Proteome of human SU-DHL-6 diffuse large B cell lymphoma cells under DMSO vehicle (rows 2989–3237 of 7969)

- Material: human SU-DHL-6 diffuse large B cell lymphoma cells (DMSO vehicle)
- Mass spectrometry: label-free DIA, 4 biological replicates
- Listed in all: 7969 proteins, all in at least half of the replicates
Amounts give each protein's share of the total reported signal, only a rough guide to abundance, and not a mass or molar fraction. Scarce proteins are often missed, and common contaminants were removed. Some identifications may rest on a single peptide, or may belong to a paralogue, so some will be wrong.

Exosome complex component RRP43 (EXOSC8): 30 ppm; Dynein light chain 2, cytoplasmic (DYNLL2): 30 ppm; E3 ubiquitin-protein ligase RNF114 (RNF114): 30 ppm; DNA polymerase delta subunit 2 (POLD2): 30 ppm; Alpha-endosulfine (ENSA): 30 ppm; FAD-dependent oxidoreductase domain-containing protein 1 (FOXRED1): 30 ppm; E3 ubiquitin-protein ligase RNF123 (RNF123): 30 ppm; sn-1-specific diacylglycerol lipase ABHD11 (ABHD11): 30 ppm; Conserved oligomeric Golgi complex subunit 5 (COG5): 30 ppm.
5'-3' exoribonuclease 1 (XRN1): 30 ppm; Hepatoma-derived growth factor-related protein 3 (HDGFL3): 30 ppm; Diphosphoinositol polyphosphate phosphohydrolase 1 (NUDT3): 30 ppm; Radixin (RDX): 30 ppm; COMM domain-containing protein 3 (COMMD3): 30 ppm; Selenide, water dikinase 1 (SEPHS1): 30 ppm; B-cell CLL/lymphoma 7 protein family member A (BCL7A): 30 ppm; Serine/threonine-protein phosphatase 4 regulatory subunit 1 (PPP4R1): 30 ppm; Probable ATP-dependent RNA helicase DDX49 (DDX49): 30 ppm.
Very long chain fatty acid elongase 1 (ELOVL1): 30 ppm; CD2 antigen cytoplasmic tail-binding protein 2 (CD2BP2): 30 ppm; Synaptosomal-associated protein 29 (SNAP29): 30 ppm; Proteasome adapter and scaffold protein ECM29 (ECPAS): 30 ppm; Complement C3 (C3): 30 ppm; Amyloid beta precursor like protein 2 (APLP2): 30 ppm; Desmin (DES): 30 ppm; E3 ubiquitin-protein ligase NEDD4 (NEDD4): 30 ppm; WD repeat domain-containing protein 83 (WDR83): 30 ppm.
Cleavage and polyadenylation specificity factor subunit 2 (CPSF2): 30 ppm; U3 small nucleolar RNA-associated protein 15 homolog (UTP15): 30 ppm; Ubiquitin-conjugating enzyme E2 G1 (UBE2G1): 30 ppm; Golgi SNAP receptor complex member 1 (GOSR1): 30 ppm; NADH dehydrogenase [ubiquinone] 1 alpha subcomplex assembly factor 3 (NDUFAF3): 30 ppm; Zinc finger protein 281 (ZNF281): 30 ppm; Mitochondrial import receptor subunit TOM20 homolog (TOMM20): 30 ppm; A-kinase anchor protein 13 (AKAP13): 30 ppm; Zinc fingers and homeoboxes protein 2 (ZHX2): 30 ppm.
Cancer-related nucleoside-triphosphatase (NTPCR): 30 ppm; TBC1 domain family member 15 (TBC1D15): 30 ppm; Ubiquitin-conjugating enzyme E2 D4 (UBE2D4/UBE2D1): 30 ppm; DNA-directed RNA polymerases I and III subunit RPAC2 (POLR1D): 30 ppm; Lysosomal acid glucosylceramidase (GBA1): 30 ppm; Heat shock 70 kDa protein 13 (HSPA13): 30 ppm; Dynein light chain roadblock-type 1 (DYNLRB1): 30 ppm; Rho-related GTP-binding protein RhoF (RHOF): 30 ppm; Negative elongation factor B (NELFB): 30 ppm.
Structural maintenance of chromosomes protein 6 (SMC6): 30 ppm; E3 ubiquitin-protein ligase TRIM13 (TRIM13): 30 ppm; Crooked neck-like protein 1 (CRNKL1): 30 ppm; Probable ATP-dependent RNA helicase DDX41 (DDX41): 30 ppm; MAP kinase-activated protein kinase 2 (MAPKAPK2/MAPKAPK3): 30 ppm; NADH dehydrogenase [ubiquinone] iron-sulfur protein 8, mitochondrial (NDUFS8): 30 ppm; Ubiquitin carboxyl-terminal hydrolase 13 (USP13): 30 ppm; 28S rRNA (uridine-N(3))-methyltransferase (SPOUT1): 30 ppm; DNA polymerase delta subunit 3 (POLD3): 30 ppm.
Endoplasmic reticulum aminopeptidase 2 (ERAP2): 29 ppm; Ribosomal biogenesis protein LAS1L (LAS1L): 29 ppm; Ubiquinone biosynthesis protein COQ9, mitochondrial (COQ9): 29 ppm; Dipeptidyl peptidase 1 (CTSC): 29 ppm; Nucleolar GTP-binding protein 2 (GNL2): 29 ppm; N-acetyltaurine hydrolase (PTER): 29 ppm; Origin recognition complex subunit 6 (ORC6): 29 ppm; Serine/threonine-protein kinase Chk1 (CHEK1): 29 ppm; BH3-interacting domain death agonist (BID): 29 ppm.
Mitogen-activated protein kinase kinase kinase 7 (MAP3K7): 29 ppm; Actin-related protein 8 (ACTR8): 29 ppm; Protein KRI1 homolog (KRI1): 29 ppm; Protein ARK2N (ARK2N): 29 ppm; Chitobiosyldiphosphodolichol beta-mannosyltransferase (ALG1): 29 ppm; Golgin subfamily A member 7 (GOLGA7/GOLGA7B): 29 ppm; Protein disulfide-isomerase TMX3 (TMX3): 29 ppm; RAF proto-oncogene serine/threonine-protein kinase (RAF1/ARAF/BRAF): 29 ppm; Protein FAM107B (FAM107B): 29 ppm.
NADH dehydrogenase [ubiquinone] 1 beta subcomplex subunit 6 (NDUFB6): 29 ppm; Large ribosomal subunit protein mL45 (MRPL45): 29 ppm; Methylmalonyl-CoA mutase, mitochondrial (MMUT): 29 ppm; Signal transducer and activator of transcription 5B (STAT5B/STAT5A): 29 ppm; GPN-loop GTPase 1 (GPN1): 29 ppm; Malonyl-CoA-acyl carrier protein transacylase, mitochondrial (MCAT): 29 ppm; Zinc transporter ZIP3 (SLC39A3): 29 ppm; E3 ubiquitin-protein ligase ARIH1 (ARIH1): 29 ppm; Histone acetyltransferase p300 (EP300/CREBBP): 29 ppm.
Echinoderm microtubule-associated protein-like 2 (EML2): 29 ppm; tRNA (34-2'-O)-methyltransferase regulator WDR6 (WDR6): 29 ppm; ADP-ribosylation factor-like protein 1 (ARL1): 29 ppm; Lysophospholipid acyltransferase 5 (LPCAT3): 29 ppm; Outer mitochondrial transmembrane helix translocase (ATAD1): 29 ppm; Small ribosomal subunit protein uS12m (MRPS12): 29 ppm; N-acetylglucosamine-6-sulfatase (GNS): 29 ppm; SR-related and CTD-associated factor 8 (SCAF8): 29 ppm; Ubiquitin-conjugating enzyme E2 E2 (UBE2E2): 29 ppm.
Transmembrane protein 230 (TMEM230): 29 ppm; Mediator of DNA damage checkpoint protein 1 (MDC1): 29 ppm; Kinesin light chain 2 (KLC2/KLC1): 29 ppm; DNA-binding protein REPIN1 (REPIN1): 29 ppm; Transmembrane protein 87A (TMEM87A): 29 ppm; Phosphoribosyl pyrophosphate synthase-associated protein 1 (PRPSAP1): 29 ppm; Probable RNA-binding protein 19 (RBM19): 29 ppm; Ras association domain-containing protein 2 (RASSF2): 29 ppm; V-type proton ATPase 116 kDa subunit a 2 (ATP6V0A2): 29 ppm.
Protein sprouty homolog 2 (SPRY2): 29 ppm; Solute carrier family 52, riboflavin transporter, member 2 (SLC52A2): 29 ppm; Biogenesis of lysosome-related organelles complex 1 subunit 3 (BLOC1S3): 29 ppm; Transmembrane protein 41B (TMEM41B): 29 ppm; Lipid droplet-regulating VLDL assembly factor AUP1 (AUP1): 29 ppm; Coiled-coil domain-containing protein 174 (CCDC174): 29 ppm; Fatty acid desaturase 3 (FADS3): 28 ppm; Cell division cycle-associated 7-like protein (CDCA7L): 28 ppm; RNA-binding protein 42 (RBM42): 28 ppm.
Exportin-T (XPOT): 28 ppm; Protein LZIC (LZIC): 28 ppm; BET1 homolog (BET1): 28 ppm; M-phase phosphoprotein 6 (MPHOSPH6): 28 ppm; Transmembrane protein 43 (TMEM43): 28 ppm; Lipoyl synthase, mitochondrial (LIAS): 28 ppm; DIS3-like exonuclease 1 (DIS3L): 28 ppm; Glutamine-dependent NAD(+) synthetase (NADSYN1): 28 ppm; Caspase-8 (CASP8): 28 ppm.
Nucleic acid dioxygenase ALKBH1 (ALKBH1): 28 ppm; Large ribosomal subunit protein uL18m (MRPL18): 28 ppm; Zinc finger protein 131 (ZNF131): 28 ppm; Ribosome biogenesis protein SLX9 homolog (SLX9): 28 ppm; Serine/threonine-protein phosphatase 4 catalytic subunit (PPP4C): 28 ppm; Receptor-type tyrosine-protein phosphatase alpha (PTPRA/PTPRE): 28 ppm; ADP-ribosylhydrolase ARH3 (ADPRS): 28 ppm; DnaJ homolog subfamily C member 13 (DNAJC13): 28 ppm; Transcription initiation factor IIE subunit beta (GTF2E2): 28 ppm.
Ras-related GTP-binding protein A (RRAGA/RRAGB): 28 ppm; Kinesin light chain 4 (KLC4/KLC3): 28 ppm; Dynamin-binding protein (DNMBP): 28 ppm; Probable ATP-dependent RNA helicase DDX52 (DDX52): 28 ppm; Protein NEDD1 (NEDD1): 28 ppm; Myocardin-related transcription factor B (MRTFB/MRTFA): 28 ppm; Remodeling and spacing factor 1 (RSF1): 28 ppm; Semaphorin-4D (SEMA4D): 28 ppm; Casein kinase I isoform gamma-1 (CSNK1G1/CSNK1G3/CSNK1G2): 28 ppm.
Mitochondrial import inner membrane translocase subunit Tim10 (TIMM10): 28 ppm; Recombining binding protein suppressor of hairless (RBPJ): 28 ppm; E3 ubiquitin-protein ligase RBBP6 (RBBP6): 28 ppm; Eukaryotic translation initiation factor 4E type 2 (EIF4E2): 28 ppm; Pre-mRNA-splicing regulator WTAP (WTAP): 28 ppm; Pseudouridylate synthase 7 homolog (PUS7): 28 ppm; Cytochrome P450 20A1 (CYP20A1): 28 ppm; ATP-dependent zinc metalloprotease YME1L1 (YME1L1): 28 ppm; Keratinocyte-associated transmembrane protein 2 (KCT2): 28 ppm.
Pre-mRNA cleavage complex 2 protein Pcf11 (PCF11): 28 ppm; Cytochrome c oxidase subunit 6B1 (COX6B1): 28 ppm; Signal transducer and activator of transcription 6 (STAT6): 28 ppm; Inactive tyrosine-protein kinase PRAG1 (PRAG1): 28 ppm; Glutaryl-CoA dehydrogenase, mitochondrial (GCDH): 28 ppm; DNA topoisomerase 3-alpha (TOP3A): 28 ppm; Alpha- and gamma-adaptin-binding protein p34 (AAGAB): 28 ppm; Serine/threonine-protein kinase N1 (PKN1): 28 ppm; Protein YIPF4 (YIPF4): 28 ppm.
E3 ubiquitin-protein ligase TRIM38 (TRIM38): 28 ppm; Prolyl 3-hydroxylase OGFOD1 (OGFOD1): 28 ppm; Rab proteins geranylgeranyltransferase component A 2 (CHML): 28 ppm; Protein FAM76B (FAM76B): 28 ppm; Cell division cycle-associated protein 2 (CDCA2): 28 ppm; Integrator complex subunit 3 (INTS3): 28 ppm; Peroxisomal targeting signal 1 receptor (PEX5): 28 ppm; Fanconi anemia group J protein (BRIP1): 28 ppm; Tyrosine-protein phosphatase non-receptor type 23 (PTPN23): 28 ppm.
E3 ubiquitin-protein ligase DTX1 (DTX1): 28 ppm; Serine/threonine-protein phosphatase 4 regulatory subunit 2 (PPP4R2): 28 ppm; Ubiquitin domain-containing protein UBFD1 (UBFD1): 28 ppm; FAST kinase domain-containing protein 5, mitochondrial (FASTKD5): 27 ppm; Argininosuccinate lyase (ASL): 27 ppm; Large ribosomal subunit protein uL16m (MRPL16): 27 ppm; Zinc finger CCHC domain-containing protein 8 (ZCCHC8): 27 ppm; Probable E3 ubiquitin-protein ligase HERC4 (HERC4): 27 ppm; ER membrane protein complex subunit 2 (EMC2): 27 ppm.
Cell division cycle-associated protein 7 (CDCA7): 27 ppm; 2'-5'-oligoadenylate synthase 3 (OAS3): 27 ppm; Ras-like protein family member 10B (RASL10B): 27 ppm, detected in 3 of 4; Epimerase family protein SDR39U1 (SDR39U1): 27 ppm; MICAL-like protein 1 (MICALL1): 27 ppm; Zinc finger and BTB domain-containing protein 21 (ZBTB21): 27 ppm; Phosphatidylinositol-3,5-bisphosphate 3-phosphatase MTMR6 (MTMR6): 27 ppm; Lethal(2) giant larvae protein homolog 1 (LLGL1): 27 ppm; Probable cysteine--tRNA ligase, mitochondrial (CARS2): 27 ppm.
PH and SEC7 domain-containing protein 4 (PSD4): 27 ppm; Protein ELYS (AHCTF1): 27 ppm; G2/mitotic-specific cyclin-B2 (CCNB2): 27 ppm; Protein HGH1 homolog (HGH1): 27 ppm; Ubiquitin thioesterase otulin (OTULIN): 27 ppm; NADH dehydrogenase [ubiquinone] 1 alpha subcomplex assembly factor 2 (NDUFAF2): 27 ppm; Tudor-interacting repair regulator protein (NUDT16L1): 27 ppm; Catechol O-methyltransferase (COMT): 27 ppm; Proto-oncogene c-Rel (REL): 27 ppm.
Phosphatidylinositol 3-kinase catalytic subunit type 3 (PIK3C3): 27 ppm; Inner nuclear membrane protein Man1 (LEMD3): 27 ppm; Vinexin (SORBS3): 27 ppm; Charged multivesicular body protein 2b (CHMP2B): 27 ppm; COX assembly mitochondrial protein homolog (CMC1): 27 ppm; Translocon-associated protein subunit gamma (SSR3): 27 ppm; Tripartite motif-containing protein 5 (TRIM5): 27 ppm; Glutamine amidotransferase-like class 1 domain-containing protein 1 (GATD1): 27 ppm; Ras-related protein Rab-4A (RAB4A): 27 ppm.
Nuclear factor of activated T-cells, cytoplasmic 3 (NFATC3): 27 ppm; WD repeat-containing protein 47 (WDR47): 27 ppm; SLAM family member 5 (CD84): 27 ppm; Large ribosomal subunit protein uL24m (MRPL24): 27 ppm; Iron-sulfur cluster assembly factor IBA57, mitochondrial (IBA57): 27 ppm; Large ribosomal subunit protein mL48 (MRPL48): 27 ppm; RNA-binding protein 7 (RBM7): 27 ppm; E3 ubiquitin-protein ligase ZFP91 (ZFP91): 27 ppm; Cancer/testis antigen family 45 member A8 (CT45A8/CT45A9/CT45A2/…): 27 ppm.
ATP-dependent RNA helicase SUPV3L1, mitochondrial (SUPV3L1): 27 ppm; CMP-sialic acid transporter (SLC35A1): 27 ppm; Vesicle-associated membrane protein 3 (VAMP3/VAMP2): 27 ppm; V-type proton ATPase 116 kDa subunit a 3 (TCIRG1): 27 ppm; Fermitin family homolog 2 (FERMT2): 27 ppm; LIM domain-containing protein 2 (LIMD2): 27 ppm; Signal peptidase complex catalytic subunit SEC11C (SEC11C): 27 ppm; DnaJ homolog subfamily C member 10 (DNAJC10): 27 ppm; GPI-anchor transamidase component GPAA1 (GPAA1): 27 ppm.
Hepatocyte growth factor-regulated tyrosine kinase substrate (HGS): 27 ppm; BTB/POZ domain-containing adapter for CUL3-mediated RhoA degradation protein 3 (KCTD10): 27 ppm; Differentially expressed in FDCP 6 homolog (DEF6): 27 ppm; Golgi-resident adenosine 3',5'-bisphosphate 3'-phosphatase (BPNT2): 27 ppm; KN motif and ankyrin repeat domain-containing protein 2 (KANK2): 27 ppm; Membrane-associated progesterone receptor component 2 (PGRMC2): 27 ppm; GTP-binding protein 1 (GTPBP1): 27 ppm; ER membrane protein complex subunit 5 (MMGT1): 27 ppm; Ankyrin repeat domain-containing protein 13A (ANKRD13A): 27 ppm.
Transcription factor E2-alpha (TCF3): 27 ppm; Ubiquitin-like domain-containing CTD phosphatase 1 (UBLCP1): 27 ppm; Cytosolic 5'-nucleotidase 3A (NT5C3A): 27 ppm; Pseudouridylate synthase RPUSD2 (RPUSD2): 27 ppm; Chromobox protein homolog 2 (CBX2): 27 ppm; Acylglycerol kinase, mitochondrial (AGK): 27 ppm; Glycerol kinase (GK): 27 ppm; General transcription factor IIH subunit 4 (GTF2H4): 27 ppm; Calmodulin-regulated spectrin-associated protein 1 (CAMSAP1): 27 ppm.
Protein CREG1 (CREG1): 26 ppm; Cytochrome b-c1 complex subunit 9 (UQCR10): 26 ppm; 5-cytosine rRNA methyltransferase NSUN4 (NSUN4): 26 ppm; ATP-dependent RNA helicase DDX54 (DDX54): 26 ppm; Kinetochore protein Spc25 (SPC25): 26 ppm; Signaling threshold-regulating transmembrane adapter 1 (SIT1): 26 ppm; Serine/threonine-protein phosphatase CPPED1 (CPPED1): 26 ppm; Surfeit locus protein 2 (SURF2): 26 ppm; E3 ubiquitin-protein ligase HECTD3 (HECTD3): 26 ppm.
Conserved oligomeric Golgi complex subunit 4 (COG4): 26 ppm; Dolichyl-phosphate beta-glucosyltransferase (ALG5): 26 ppm; SPARC-related modular calcium-binding protein 2 (SMOC2): 26 ppm; Tumor susceptibility gene 101 protein (TSG101): 26 ppm; Vacuolar protein sorting-associated protein 52 homolog (VPS52): 26 ppm; Histone acetyltransferase KAT7 (KAT7): 26 ppm.